Rhodotorula toruloides RHTO_00758 Mitochondrial large subunit ribosomal protein L49

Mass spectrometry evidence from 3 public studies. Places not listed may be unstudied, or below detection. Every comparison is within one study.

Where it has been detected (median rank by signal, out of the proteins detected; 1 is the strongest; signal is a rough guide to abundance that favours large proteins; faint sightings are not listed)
- cultured cells	#1100 of 2800 (3 studies, 580 to 1200)

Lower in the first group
- Rhodotorula toruloides CBS 14 cells grown in batch bioreactor cultures under nitrogen limitation | xylose vs glucose as sole carbon source | 2.5x (n=3)
- Rhodotorula toruloides cells grown on xylose in batch bioreactors | 120 h stationary phase vs 48 h exponential phase | 2.3x (n=3)
- Rhodotorula toruloides cells grown on xylose in batch bioreactors | 168 h late stationary phase vs 48 h exponential phase | 2.5x (n=3)